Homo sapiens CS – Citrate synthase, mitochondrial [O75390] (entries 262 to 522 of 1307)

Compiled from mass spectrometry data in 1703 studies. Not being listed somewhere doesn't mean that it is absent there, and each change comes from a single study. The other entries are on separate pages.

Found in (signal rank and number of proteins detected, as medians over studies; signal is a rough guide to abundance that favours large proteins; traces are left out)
- MCF7 and T47D cells  rank 290 of 7400 (1 study)
- Huh7 cells  rank 280 of 6900 (13 studies, middle half 180 to 330)
- hepatocyte-like cells  rank 190 of 3300 (1 study)
- SW48 cells  rank 200 of 3400 (1 study)
- SK-BR-3 cells  rank 250 of 5600 (3 studies, 170 to 1200)
- circulating osteoprogenitor cells  rank 180 of 2900 (1 study)
- bone marrow mesenchymal stem cells  rank 220 of 4000 (3 studies, 200 to 440)
- NCI-H23 cells  rank 250 of 5400 (2 studies, 40 to 460)
- RPMI-8226 cells  rank 240 of 4900 (3 studies, 140 to 940)
- neuroepithelial stem cells  rank 200 of 3200 (1 study)
- dermal microvascular endothelial cells  rank 280 of 6700 (2 studies, 110 to 460)
- TEX cells  rank 280 of 6800 (1 study)
- left atrial appendage  rank 160 of 2200 (1 study)
- SKOV3-IP1 cells  rank 270 of 6300 (1 study)
- epidermal keratinocytes  rank 190 of 2900 (3 studies, 160 to 310)
- monocytes (Homo sapiens with Zika virus)  rank 180 of 2800 (1 study)
- HEK293T cells  rank 250 of 5100 (48 studies, middle half 170 to 330)
- ascending colon  rank 170 of 2300 (1 study)
- enteroids  rank 280 of 6300 (1 study)
- MOLM-13 cells  rank 250 of 4800 (4 studies, 140 to 350)
- patient-derived tumoroids  rank 290 of 6600 (1 study)
- Kasumi-1 cells  rank 240 of 4500 (3 studies, 180 to 270)
- B cells  rank 190 of 2900 (3 studies, 84 to 250)
- visceral adipose tissue  rank 170 of 2300 (3 studies, 74 to 190)
- WaGa cells (Homo sapiens with Merkel cell polyomavirus)  rank 230 of 4200 (1 study)
- SW620 cells  rank 250 of 5000 (6 studies, 220 to 450)
- melanoma  rank 310 of 7300 (3 studies, 290 to 430)
- intestinal organoid monolayers (Homo sapiens with microbial community)  rank 290 of 6300 (1 study)
- hCMEC/D3 cells  rank 270 of 5500 (2 studies, 240 to 290)
- K562 cells  rank 280 of 5900 (24 studies, middle half 220 to 380)
- osteosarcoma cells  rank 300 of 7100 (1 study)
- skull bone marrow  rank 240 of 4300 (1 study)
- conventional CD4+ T cells  rank 200 of 3000 (1 study)
- ML-2 cells  rank 280 of 5800 (1 study)
- iPSC-derived endothelial cells  rank 300 of 6700 (1 study)
- HK-2 cells  rank 250 of 4600 (2 studies)
- OV231 cells  rank 310 of 7200 (1 study)
- A375R cells  rank 280 of 5600 (1 study)
- H292 cells  rank 150 of 1700 (1 study)
- organotypic epidermis  rank 300 of 6700 (1 study)
- MEL202 R625G-DEG cells  rank 330 of 7900 (1 study)
- peripheral blood mononuclear cells  rank 290 of 5900 (5 studies, 40 to 540)
- nasal epithelium ALI culture (Homo sapiens with Severe acute respiratory syndrome coronavirus 2)  rank 240 of 4300 (1 study)
- Calu-3 cells (Homo sapiens with Severe acute respiratory syndrome coronavirus 2)  rank 320 of 7400 (4 studies, 140 to 360)
- B-ALL cells  rank 160 of 1800 (1 study)
- naive T cells  rank 280 of 5400 (1 study)
- monocyte-derived mature dendritic cells (Homo sapiens with Human alphaherpesvirus 2)  rank 230 of 3900 (1 study)
- D283 Med cells  rank 370 of 9600 (1 study)
- cerebral organoids  rank 280 of 5400 (9 studies, middle half 160 to 430)
- retinal pigment epithelium  rank 320 of 7100 (1 study)
- neurons  rank 280 of 5800 (1 study)
- U2OS cells  rank 260 of 4800 (20 studies, middle half 160 to 350)
- bone marrow reticulocytes  rank 160 of 1700 (1 study)
- placenta barrier model  rank 320 of 7000 (1 study)
- patient-derived glioblastoma cells  rank 240 of 4100 (1 study)
- SW1990 cells  rank 320 of 7000 (1 study)
- SK-HEP-1 cells  rank 230 of 3600 (1 study)
- OCI-AML2 cells  rank 270 of 5200 (2 studies, 230 to 320)
- cholangiocytes  rank 330 of 7500 (1 study)
- hTERT-BJ-5ta fibroblasts  rank 180 of 2300 (1 study)
- colon mucosa  rank 230 of 3700 (4 studies, 180 to 420)
- CD34+ bone marrow cells  rank 240 of 4100 (1 study)
- nasal epithelium ALI culture  rank 250 of 4300 (1 study)
- HL-60 cells  rank 260 of 4600 (6 studies, 140 to 540)
- muscle-tendon tissue  rank 210 of 3000 (1 study)
- microglia  rank 330 of 7200 (1 study)
- monocyte-derived macrophages  rank 220 of 3400 (11 studies, middle half 140 to 300)
- synovial membrane  rank 320 of 7000 (1 study)
- A431 cells  rank 300 of 6200 (4 studies, 140 to 360)
- kidney tubules  rank 270 of 5000 (1 study)
- olfactory bulb  rank 210 of 3000 (2 studies, 180 to 250)
- HepaRG cells  rank 180 of 2200 (3 studies, 170 to 220)
- NCI-H1975 cells  rank 290 of 5500 (2 studies, 190 to 390)
- A549 cells (Homo sapiens with Influenza A virus)  rank 330 of 7100 (4 studies, 170 to 370)
- HFF-1 cells (Homo sapiens with Human betaherpesvirus 5)  rank 280 of 5100 (1 study)
- mesangial cells  rank 320 of 6800 (1 study)
- AsPC-1 cells  rank 250 of 4000 (3 studies, 220 to 460)
- Panc-1 cells  rank 290 of 5300 (9 studies, middle half 230 to 370)
- LS1034 cells  rank 350 of 7900 (1 study)
- MCF10A cells  rank 230 of 3400 (11 studies, middle half 200 to 310)
- KURAMOCHI cells  rank 280 of 5100 (1 study)
- 451Lu cells  rank 250 of 4000 (1 study)
- PLB-985 cells  rank 300 of 5900 (1 study)
- pericytes  rank 320 of 6500 (1 study)
- CD3+ T cells  rank 220 of 3100 (1 study)
- DLD-1 cells  rank 250 of 3800 (9 studies, middle half 230 to 280)
- OVCAR-3 cells  rank 340 of 7300 (3 studies, 200 to 350)
- SH-SY5Y cells  rank 340 of 7100 (16 studies, middle half 260 to 420)
- renal proximal tubular epithelial cells  rank 350 of 7500 (1 study)
- IGROV1 cells  rank 290 of 5200 (1 study)
- SNU-C5 cells (Homo sapiens with Escherichia coli)  rank 380 of 9100 (1 study)
- NUGC-4 cells  rank 190 of 2300 (1 study)
- brain microvascular endothelial cells  rank 280 of 4900 (5 studies, 230 to 320)
- H1975 cells  rank 220 of 3000 (1 study)
- platelets  rank 220 of 3100 (7 studies, 200 to 450)
- KGN cells  rank 260 of 4100 (3 studies, 240 to 390)
- iPSC-derived macrophages  rank 270 of 4500 (4 studies, 250 to 400)
- bronchial epithelial cells  rank 250 of 3700 (3 studies, 200 to 350)
- A549-ACE2 cells  rank 300 of 5700 (3 studies, 270 to 500)
- A375 cells  rank 300 of 5600 (16 studies, middle half 250 to 390)
- LP-1 cells  rank 370 of 8100 (1 study)
- skin organoid epidermis  rank 340 of 7100 (1 study)
- SK-MEL-147 cells  rank 360 of 8000 (1 study)
- trophectoderm-like cells  rank 380 of 8600 (1 study)
- vertebra bone marrow  rank 300 of 5400 (1 study)
- SUM159PT cells  rank 300 of 5600 (6 studies, 150 to 550)
- coronary artery endothelial cells  rank 260 of 3900 (4 studies, 92 to 510)
- pancreatic β-like cell spheroids  rank 200 of 2400 (1 study)
- kidney cortex  rank 230 of 3100 (3 studies, 180 to 370)
- OVCAR-8 cells  rank 320 of 6000 (3 studies, 210 to 340)
- A549 cells  rank 320 of 6200 (32 studies, middle half 250 to 490)
- RCC4 cells  rank 330 of 6300 (1 study)
- double-positive cells  rank 320 of 5800 (1 study)
- astrocytes  rank 260 of 4000 (3 studies, 220 to 290)
- OECM-1 cells  rank 340 of 6700 (1 study)
- iPSC-derived myoblasts  rank 320 of 5700 (1 study)
- THP-1 cells  rank 280 of 4400 (20 studies, middle half 210 to 370)
- A549-ACE2 cells (Homo sapiens with Severe acute respiratory syndrome-related coronavirus)  rank 320 of 5700 (1 study)
- renal proximal tubular epithelial cells (Homo sapiens with BK polyomavirus)  rank 360 of 7500 (1 study)
- A549 cells (Homo sapiens with Simian adenovirus Y25 with Severe acute respiratory syndrome coronavirus 2)  rank 340 of 6400 (1 study)
- BT-20 cells  rank 330 of 6000 (2 studies, 280 to 380)
- SCC61 cells  rank 240 of 3300 (1 study)
- amniotic fluid cells  rank 220 of 2700 (1 study)
- A549-ACE2 cells (Homo sapiens with Severe acute respiratory syndrome coronavirus 2)  rank 320 of 5700 (3 studies, 260 to 510)
- UT-7 cells  rank 320 of 5900 (1 study)
- SNU-C5 cells  rank 380 of 8000 (1 study)
- monocytes  rank 230 of 2900 (4 studies, 120 to 780)
- MelJuSo cells  rank 300 of 5000 (2 studies, 240 to 360)
- HGEK-16 gingival keratinocytes (Homo sapiens with Aggregatibacter actinomycetemcomitans)  rank 240 of 3300 (1 study)
- colon organoids  rank 250 of 3300 (3 studies, 150 to 760)
- leukemic stem/progenitor cells  rank 380 of 7800 (1 study)
- Huh1 cells  rank 330 of 5900 (2 studies, 200 to 450)
- mobilized peripheral blood CD34+ cells  rank 390 of 8300 (1 study)
- 2102Ep cells  rank 240 of 3200 (1 study)
- CD4+CCR6+ T cells  rank 300 of 5000 (1 study)
- PeTa cells  rank 260 of 3700 (1 study)
- SK-N-SH cells  rank 250 of 3300 (1 study)
- EOL-1 cells  rank 330 of 5900 (1 study)
- H4 neuroglioma cells  rank 260 of 3500 (1 study)
- kidney  rank 230 of 2700 (10 studies, middle half 200 to 270)
- SK-N-BE(2) cells (Homo sapiens with Human alphaherpesvirus 3)  rank 320 of 5600 (1 study)
- pancreatic neuroendocrine neoplasm  rank 360 of 7000 (1 study)
- ovarian carcinoma  rank 290 of 4400 (1 study)
- cancer-associated fibroblasts  rank 360 of 6700 (2 studies, 350 to 360)
- LPS141 cells  rank 360 of 6600 (1 study)
- AC16 cells  rank 350 of 6500 (2 studies, 150 to 550)
- vertebra  rank 330 of 5700 (1 study)
- HLE-B3 cells  rank 300 of 4600 (1 study)
- craniopharyngioma  rank 260 of 3600 (1 study)
- ERα-CALUX cells  rank 300 of 4700 (1 study)
- KBM-7 cells  rank 380 of 7500 (1 study)
- 2-cell embryo  rank 340 of 6100 (1 study)
- olfactory neuroepithelial cells  rank 240 of 2900 (1 study)
- THP-1 macrophages  rank 250 of 3200 (11 studies, middle half 180 to 380)
- germinal vesicle oocytes  rank 340 of 6000 (1 study)
- pelvis  rank 320 of 5400 (1 study)
- KM12L4a cells  rank 330 of 5600 (1 study)
- cortical organoids  rank 310 of 4800 (5 studies, 170 to 540)
- MKN45 cells  rank 220 of 2400 (1 study)
- exocrine pancreas  rank 340 of 5800 (2 studies, 320 to 360)
- colon  rank 290 of 4300 (9 studies, middle half 280 to 360)
- pancreatic islets  rank 300 of 4700 (3 studies, 270 to 460)
- low-density neutrophils  rank 250 of 3200 (1 study)
- KM12 cells  rank 330 of 5500 (2 studies, 210 to 450)
- hepatic stellate cells  rank 360 of 6400 (1 study)
- intervertebral disc (Homo sapiens with Mycobacterium tuberculosis)  rank 170 of 1400 (1 study)
- metastatic tumor  rank 200 of 2100 (1 study)
- HFE cells  rank 180 of 1700 (1 study)
- NB4 cells  rank 350 of 6000 (1 study)
- HBLAK cells  rank 220 of 2400 (1 study)
- LUHMES cells  rank 310 of 4700 (2 studies, 280 to 350)
- skin-derived mast cells  rank 290 of 4100 (1 study)
- SU-DIPGXIII cells  rank 230 of 2600 (1 study)
- terminal ileum  rank 180 of 1500 (1 study)
- blood platelets  rank 230 of 2600 (4 studies, 180 to 380)
- CD8+ T cells  rank 220 of 2400 (4 studies, 120 to 400)
- pancreatic ductal adenocarcinoma xenograft (Homo sapiens with Mus musculus)  rank 240 of 2800 (1 study)
- HPNE cells  rank 320 of 4900 (1 study)
- giant cell tumor of bone cells  rank 390 of 7000 (1 study)
- mature monocyte-derived dendritic cells (Homo sapiens with human herpesvirus 1)  rank 290 of 3800 (1 study)
- DAOY cells  rank 360 of 5900 (2 studies, 190 to 530)
- brain capillary  rank 93 of 390 (1 study)
- bronchial epithelial cells (Homo sapiens with Severe acute respiratory syndrome coronavirus 2)  rank 340 of 5400 (1 study)
- HGEK-16 gingival keratinocytes  rank 260 of 3100 (1 study)
- jejunal mucosa  rank 380 of 6400 (1 study)
- kidney tubulointerstitium  rank 390 of 6800 (1 study)
- proximal colon  rank 190 of 1600 (1 study)
- K029A cells  rank 380 of 6600 (1 study)
- pancreatic duct-like organoids  rank 340 of 5200 (2 studies, 200 to 480)
- RKO cells  rank 340 of 5200 (9 studies, middle half 270 to 590)
- cortical plate  rank 240 of 2600 (1 study)
- induced regulatory T cells  rank 280 of 3500 (1 study)
- 786-O cells  rank 160 of 1100 (4 studies, 42 to 360)
- SiHa cells (Homo sapiens with Human papillomavirus type 16)  rank 300 of 3900 (1 study)
- skin mast cells  rank 260 of 2900 (1 study)
- BPH1 cells  rank 190 of 1600 (1 study)
- HGEK-16 gingival keratinocytes (Homo sapiens with Aggregatibacter aphrophilus with Aggregatibacter actinomycetemcomitans)  rank 280 of 3300 (1 study)
- bronchial epithelial cells (Homo sapiens with Severe acute respiratory syndrome-related coronavirus)  rank 360 of 5400 (1 study)
- umbilical vein endothelial cells  rank 310 of 4100 (6 studies, 140 to 600)
- macrophages  rank 290 of 3600 (2 studies, 99 to 480)
- THP-1 cells (Homo sapiens with Mycobacterium marinum)  rank 270 of 3100 (1 study)
- cancer cell lines  rank 400 of 6900 (2 studies, 300 to 510)
- OE19 cells  rank 280 of 3200 (1 study)
- HFFF2 cells (Homo sapiens with Human betaherpesvirus 5)  rank 400 of 6800 (1 study)
- SeAx cells  rank 290 of 3500 (1 study)
- brain organoids (Homo sapiens with Oropouche virus)  rank 350 of 5200 (1 study)
- HGEK-16 gingival keratinocytes (Homo sapiens with Aggregatibacter aphrophilus)  rank 280 of 3300 (1 study)
- Mono-Mac-6 cells  rank 380 of 6000 (1 study)
- BLM cells  rank 430 of 7700 (1 study)
- endothelial cells  rank 250 of 2700 (2 studies, 150 to 360)
- HFF-1 cells  rank 340 of 4700 (4 studies, 240 to 390)
- SEM cells  rank 440 of 8100 (1 study)
- bone marrow mesenchymal stromal cells  rank 340 of 4800 (2 studies, 270 to 420)
- OPM-2 cells  rank 450 of 8100 (1 study)
- WPMY-1 cells  rank 280 of 3100 (1 study)
- LN-229 cells  rank 270 of 2900 (1 study)
- urothelial cells (Homo sapiens with BK polyomavirus)  rank 430 of 7500 (1 study)
- N/TERT keratinocytes  rank 340 of 4700 (1 study)
- SK-MEL-239 cells  rank 340 of 4700 (1 study)
- blood neutrophils  rank 290 of 3500 (10 studies, middle half 280 to 330)
- MKN cells  rank 240 of 2200 (1 study)
- Caki-2 cells  rank 230 of 2100 (2 studies, 220 to 240)
- MIA PaCa-2 cells  rank 360 of 5100 (13 studies, middle half 240 to 530)
- distal colon  rank 200 of 1600 (1 study)
- 1BR3-hTERT cells  rank 440 of 7400 (1 study)
- A549 cells (Homo sapiens with Influenza B virus)  rank 370 of 5300 (1 study)
- BJ fibroblasts  rank 250 of 2500 (1 study)
- urothelial cells  rank 440 of 7500 (1 study)
- PL45 cells  rank 250 of 2500 (1 study)
- Hs 578T cells  rank 380 of 5600 (2 studies)
- breast tumor  rank 290 of 3200 (9 studies, middle half 280 to 340)
- induced pluripotent stem cells  rank 430 of 7000 (20 studies, middle half 290 to 640)
- JeKo-1 cells  rank 380 of 5500 (1 study)
- HCCLM3 cells  rank 390 of 5800 (1 study)
- iPSC-derived neural cells  rank 470 of 8300 (1 study)
- BT40 cells  rank 350 of 4600 (1 study)
- urothelial tumoroids  rank 320 of 3800 (1 study)
- HEL92.1.7 cells  rank 390 of 5800 (1 study)
- RS4;11 cells  rank 400 of 5800 (1 study)
- Caco-2 cells  rank 350 of 4500 (7 studies, 170 to 770)
- HT-1080 cells  rank 370 of 5000 (5 studies, 230 to 480)
- SK-N-SH cells (Homo sapiens with West Nile virus)  rank 300 of 3200 (1 study)
- VM-Cub-1 cells  rank 260 of 2400 (1 study)
- pancreatic cancer cell lines  rank 310 of 3500 (1 study)
- BT12 cells  rank 250 of 2400 (1 study)
- Hep3B2.1-7 cells  rank 420 of 6600 (1 study)
- neural progenitor cells  rank 330 of 4000 (6 studies, 150 to 490)
- SK-OV-3 cells  rank 350 of 4400 (4 studies, 300 to 880)
- low-grade serous ovarian carcinoma cell lines  rank 390 of 5500 (1 study)
- ovarian clear cell carcinoma cells  rank 410 of 6100 (1 study)
- OCI-AML5 cells  rank 400 of 5900 (1 study)
- HCT116 cells  rank 380 of 5100 (34 studies, middle half 280 to 430)
- gastric tumor tissue immune cells  rank 210 of 1600 (1 study)
- hematopoietic stem cells  rank 310 of 3500 (1 study)
- tumor  rank 420 of 6200 (1 study)
- SNU-387 cells  rank 420 of 6300 (2 studies, 340 to 510)
- HEK293A cells  rank 350 of 4400 (1 study)
- C1R cells  rank 250 of 2200 (1 study)
- umbilical cord blood  rank 250 of 2200 (1 study)
- fibroblasts (Homo sapiens with Human betaherpesvirus 5)  rank 440 of 6900 (1 study)
- adipose tissue mast cells  rank 290 of 3000 (1 study)